Title: Plasmodium falciparum Dynein regulatory complex subunit 7 MORN domain-containing protein (PF3D7_1229900.1) [A0A144A2M6]

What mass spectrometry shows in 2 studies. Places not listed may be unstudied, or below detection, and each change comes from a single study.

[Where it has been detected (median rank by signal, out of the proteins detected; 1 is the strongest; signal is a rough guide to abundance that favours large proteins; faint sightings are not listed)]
  stage V gametocytes	no. 1000 of 2300 (1 study)

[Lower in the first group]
  Plasmodium falciparum IGP2 gametocytes in cultured human red blood cells | DPL deletion vs wild type, day 6 | 4.1x (n=4)
  Plasmodium falciparum IGP2 gametocytes in cultured human red blood cells | DPL deletion vs wild type, day 9 | 4.4x (n=4)
  Plasmodium falciparum IGP2 gametocytes in cultured human red blood cells | DPL deletion vs wild type, day 12 | 6.9x (n=4)